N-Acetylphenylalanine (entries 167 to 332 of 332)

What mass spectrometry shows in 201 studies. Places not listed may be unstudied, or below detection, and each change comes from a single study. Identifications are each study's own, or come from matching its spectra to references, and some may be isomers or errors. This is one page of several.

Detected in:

extensor digitorum longus muscle (Mus musculus); 1 study
lung tumor-derived cell lines (Mus musculus); 1 study
gastrocnemius muscle (Mus musculus); 1 study
3T3-L1 cells (Mus musculus); 1 study
edible part (Musa acuminata); 1 study
several tissues (Nephrolepis auriculata); 1 study
plant tissue (Nerium oleander); 1 study
several tissues (Nyssa sinensis); 1 study
edible part (Ocimum basilicum); 1 study
edible part (Olea europaea); 1 study
plant tissue (Ormosia hosiei); 1 study
mixed tissues (Oryza sativa); 1 study
several tissues (Osmanthus fragrans); 1 study
rumen fluid (Ovis aries); 1 study
spent coffee grounds (Paenibacillus alvei); 1 study
spent coffee grounds (Paenibacillus peoriae); 1 study
plant tissue (Perilla frutescens); 1 study
plant tissue (Persicaria chinensis); 1 study
edible part (Phaseolus vulgaris); 1 study
fruit (Phoenix dactylifera); 1 study
plant tissue (Phyllostachys edulis); 1 study
plant tissue (Pithecellobium dulce); 1 study
plant tissue (Platycodon grandiflorus); 1 study
plant tissue (Pleuropterus multiflorus); 1 study
fruit (Prunus armeniaca); 1 study
plant tissue (Prunus persica); 1 study
edible part (Prunus persica); 1 study
cultured cells (Pseudomonas baetica); 1 study
several tissues (Pterocarpus macrocarpus); 1 study
several tissues (Punica granatum); 1 study
edible part (Pyrus communis); 1 study
plant tissue (Quercus aliena); 1 study
several tissues (Raphanus sativus); 1 study
blood serum (Rattus norvegicus); 1 study
amniotic fluid (Rattus norvegicus); 1 study
hypothalamus (Rattus norvegicus); 1 study
gastrocnemius muscle (Rattus norvegicus); 1 study
heart (Rattus norvegicus); 1 study
lung (Rattus norvegicus); 1 study
small intestine (Rattus norvegicus); 1 study
liver (Rattus norvegicus); 1 study
brown adipose tissue (Rattus norvegicus); 1 study
white adipose tissue (Rattus norvegicus); 1 study
cerebrospinal fluid (Rattus norvegicus); 1 study
plant tissue (Rhynchosia volubilis); 1 study
plant tissue (Robinia pseudoacacia); 1 study
plant tissue (Rosa multiflora); 1 study
plant tissue (Rostellularia procumbens); 1 study
mixed tissues (Sagittaria trifolia); 1 study
plant tissue (Salix chienii); 1 study
plant tissue (Schisandra chinensis); 1 study
plant tissue (Scutellaria barbata); 1 study
plant tissue (Sedum alfredii); 1 study
plant tissue (Selaginella moellendorffii); 1 study
herbarium specimen (Solanum); 1 study
herbarium specimen (Solanum asperum); 1 study
edible part (Solanum lycopersicum); 1 study
plant tissue (Solanum nigrum); 1 study
herbarium specimen (Solanum swartzianum); 1 study
edible part (Solanum tuberosum); 1 study
blood plasma (Sorex araneus); 1 study
edible part (Spinacia oleracea); 1 study
midgut contents (Spodoptera frugiperda); 1 study
plant tissue (Stachyurus yunnanensis); 1 study
plant tissue (Stemona japonica); 1 study
cultured cells (Streptomyces coelicolor); 1 study
mixed tissues (Syzygium hancei); 1 study
plant tissue (Tamarindus indica); 1 study
blood plasma (Tamiasciurus hudsonicus); 1 study
mixed tissues (Taxus wallichiana); 1 study
mixed tissues (Toxicodendron succedaneum); 1 study
edible part (Zea mays); 1 study
algae extract (algae); 1 study
algae (algae (species not stated)); 1 study
gut (microbial community with Mus musculus); 1 study
sewage sludge (microbial community); 1 study
vinegar (microbial community); 1 study
feces (microbial community with Canis lupus); 1 study
feces (microbial community with Hyaena hyaena); 1 study
feces (microbial community with Nasua nasua); 1 study
feces (microbial community with Panthera leo); 1 study
feces (microbial community with Panthera pardus); 1 study
feces (microbial community with Panthera tigris); 1 study
cereal vinegar sediment (microbial community); 1 study
small intestine lumen (microbial community with Homo sapiens); 1 study
stool (microbial community with Homo sapiens); 1 study
cultured cells (fungal symbiont); 1 study
cultured cells (unidentified bacterium (cheese culture strain JB182)); 1 study

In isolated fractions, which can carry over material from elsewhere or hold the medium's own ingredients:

cultured cells, culture medium (Acutalibacter muris); 1 study
cultured cells, culture medium (Akkermansia muciniphila); 1 study
cultured cells, culture medium (Bacteroides caecimuris); 1 study
cultured cells, culture medium (Clostridium innocuum); 1 study
cultured cells, culture medium (Eggerthella lenta); 1 study
cultured cells, culture medium (Escherichia coli); 1 study
cultured cells, culture medium (Flavonifractor plautii); 1 study
BeWo cells, culture medium (Homo sapiens); 1 study
CAR-T cells, culture medium (Homo sapiens); 1 study
heart interstitial fluid, interstitial fluid (Mus musculus); 1 study
kidney interstitial fluid, interstitial fluid (Mus musculus); 1 study
liver interstitial fluid, interstitial fluid (Mus musculus); 1 study
lung interstitial fluid, interstitial fluid (Mus musculus); 1 study
culture medium (Mus musculus); 1 study
cultured cells, culture medium (Staphylococcus aureus); 1 study
cultured cells, culture medium (Veillonella parvula); 1 study

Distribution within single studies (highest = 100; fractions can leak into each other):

Mus musculus: liver 100, lung 53, kidney 38, heart 19
Mus musculus: liver interstitial fluid interstitial fluid 100, kidney interstitial fluid interstitial fluid 64, lung interstitial fluid interstitial fluid 58, heart interstitial fluid interstitial fluid 22

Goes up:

GHR knockout vs wild type, in plasma of fasted young adult male mice of the global GHR knockout line: 1.7x (n=6)
Snell dwarf vs normal, in plasma of fasted young adult male mice of the Snell line: 2x (n=6)
septic shock vs ambulatory controls, in plasma from adult humans: 3.1x (n=19)
cardiogenic shock vs ambulatory controls, in plasma from adult humans: 1.9x (n=19)
conventional microbiota vs germ-free, in serum of adult male Swiss Webster mice: 17x (n=3)
8% hypoxia for 2 days vs normoxia, in serum of mice: 2.1x (n=8)
STZ plus high-fat diet (STAM) vs control at 7 weeks of age, in serum of male C57BL/6 STAM-model mice at 7 weeks of age: 2.6x (n=5)
simplified microbiota colonization vs germ-free, in cecum content of 12-week-old mice: 6.8x (n=8)
SPF microbiota colonization vs germ-free, in cecum content of 12-week-old mice: 7.3x (n=7)
amoxicillin vs vehicle, in luminal contents of the cecum of C57BL/6 mice: 3.2x (n=6)
tributyrin gavage vs mock gavage, both with ampicillin, in cecum tissue of 8-week-old female C57BL/6J mice: 3.3x (n=5)
amoxicillin vs vehicle, in luminal contents of the colon of C57BL/6 mice: 2.3x (n=5)
Clostridium innocuum culture vs uninoculated medium, in culture supernatant of Clostridium innocuum grown anaerobically in modified BHI broth vs uninoculated modified BHI broth processed like culture supernatants: 1.6x (n=4)
Bacteroides caecimuris culture vs uninoculated medium, in culture supernatant of Bacteroides caecimuris grown anaerobically in modified BHI broth vs uninoculated modified BHI broth processed like culture supernatants: 2.9x (n=4)
Acutalibacter muris culture vs uninoculated medium, in culture supernatant of Acutalibacter muris grown anaerobically in modified BHI broth vs uninoculated modified BHI broth processed like culture supernatants: 6.7x (n=4)
Flavonifractor plautii culture vs uninoculated medium, in culture supernatant of Flavonifractor plautii grown anaerobically in modified BHI broth vs uninoculated modified BHI broth processed like culture supernatants: 3.4x (n=4)
Akkermansia muciniphila culture vs uninoculated medium, in culture supernatant of Akkermansia muciniphila grown anaerobically in modified BHI broth vs uninoculated modified BHI broth processed like culture supernatants: 37x (n=4)
10 mM acetate vs 0 mM acetate in DSM 2243 cultures at 50 h, in culture supernatant of Eggerthella lenta in defined EDM1 medium: 12x (n=3)
10 mM acetate vs 0 mM acetate in AB8n2 cultures at 50 h, in culture supernatant of Eggerthella lenta in defined EDM1 medium: 20x (n=3)
10 mM acetate vs 0 mM acetate in Valencia cultures at 50 h, in culture supernatant of Eggerthella lenta in defined EDM1 medium: 22x (n=3)
48 h vs 6 h of growth in BHI-R medium, in anaerobic liquid cultures of Eggerthella lenta (cells and medium): 2.9x (n=3)
48 h vs 6 h of growth in CHG-R medium, in anaerobic liquid cultures of Eggerthella lenta (cells and medium): 3.1x (n=3)
48 h vs 6 h of growth in Gifu-R medium, in anaerobic liquid cultures of Eggerthella lenta (cells and medium): 2.3x (n=3)
48 h vs 6 h of growth in Mega-R medium, in anaerobic liquid cultures of Eggerthella lenta (cells and medium): 2.1x (n=3); this study has 3 more such comparisons
age 24 months vs birth, in feces of infants and young children: 1.9x (n=40)
KPC tumor-bearing vs saline control, aged mice, in gastrocnemius muscle of aged (78-week-old) male mice: 2.6x (n=5)
anoxia (0.1% O2) vs normoxia (21% O2), in human HCT-116 colorectal cancer cells, aqueous-phase metabolite extract: 5x (n=10)
anoxia (0.1% O2) vs hypoxia (2% O2), in human HCT-116 colorectal cancer cells, aqueous-phase metabolite extract: 4.3x (n=10)
20 mM N-methyl-arginine vs PBS vehicle, in sgTomato control cells, in human HEK293 cells grown in DMEM with 10% dialyzed FBS: 1.7x (n=3)
20 mM N-methyl-arginine vs PBS vehicle, in ALDH7A1 knockout cells, in human HEK293 cells grown in DMEM with 10% dialyzed FBS: 1.6x (n=3)
hyperoxia (>95% O2) vs room air, saline-treated, in lungs of adult female C57BL/6 mice: 12x (n=3)
inosine vs vehicle, both in 100 nM folic acid, in mouse erythroleukemia (MEL) cells: 1.8x (n=3)
maturity period vs expansion period, in mother bulbs of field-grown Corydalis yanhusuo: 2.4x (n=3)
streptozotocin-induced hyperglycemia vs vehicle control, in retinas of postnatal day 10 C57BL/6J mice: 1.9x (n=6)
monocrotaline with vehicle vs control, in right ventricular free wall of adult male rats: 2.5x (n=10)
six-member bacterial community vs germ-free, in urine of adult male Swiss Webster mice: 18x (n=3)
conventional microbiota vs germ-free, in urine of adult male Swiss Webster mice: 45x (n=3)
Clostridium sporogenes mono-colonization vs germ-free, in urine of adult male Swiss Webster mice: 36x (n=3)
cholelithiasis with Liver-Gallbladder Damp-Heat syndrome vs healthy, in urine of adults with cholelithiasis vs urine of adults: 1.8x (n=28)

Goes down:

high-fat diet for 10 weeks vs chow diet, both in adult mice, in blood plasma of male C57BL/6 mice: 1.6x (n=10)
offspring high-fat diet vs control diet, mothers on control diet, in serum of adult male C57BL/6J mice: 1.8x (n=7)
low-fiber purified diet vs chow, both with anti-PD-1, in serum of female C57BL/6J mice bearing subcutaneous tumors: 1.8x (n=8)
antimicrobials vs untreated control, in serum of adult zebrafish: 1.7x (n=8)
30 h after C. difficile challenge vs before challenge, in cecal content of cefoperazone-treated adult C57BL/6 mice: 2.1x (n=7)
antimicrobials vs untreated control, in eye of adult zebrafish: 2.1x (n=8)
week 4 vs week 1 after diagnosis, in stool of people with primary Clostridioides difficile infection: 1.8x (n=36)
antimicrobials vs untreated control, in caudal fin of adult zebrafish: 1.5x (n=9)
SHIN1 (1.25 uM, 48 h) vs vehicle, both in 2000 nM folic acid, in human K562 cells: 1.6x (n=3)
100 nM vs 2000 nM folic acid for 6 days, both with vehicle, in human K562 cells: 1.5x (n=4)
ischemia-reperfusion injury vs sham, in kidney of adult male C57BL/6 mice: 3.1x (n=4)
high-fat diet vs normal chow diet, in liver of adult male and female C57BL/6J mice: 1.6x (n=39)
high-fat diet with 1.5% BHA vs high-fat diet alone, in liver of adult male and female C57BL/6J mice: 5.1x (n=14)
antimicrobials vs untreated control, in skeletal muscle of adult zebrafish: 1.9x (n=9)
SC144 vs vehicle, both in monocrotaline rats, in right ventricular free wall of adult male rats: 2.6x (n=10)

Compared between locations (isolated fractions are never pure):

portal vein plasma vs cardiac plasma, both on chow diet, in Mus musculus blood plasma: 1.5x higher (n=8)
kidney vs heart interstitial fluid, in Mus musculus interstitial fluid: 2.4x higher (n=8)
liver vs heart, in Mus musculus: 4.4x higher (n=8)
liver vs heart interstitial fluid, in Mus musculus interstitial fluid: 2.9x higher (n=8)
lung vs heart, in Mus musculus: 2.1x higher (n=7)
lung vs heart interstitial fluid, in Mus musculus interstitial fluid: 3.4x higher (n=8)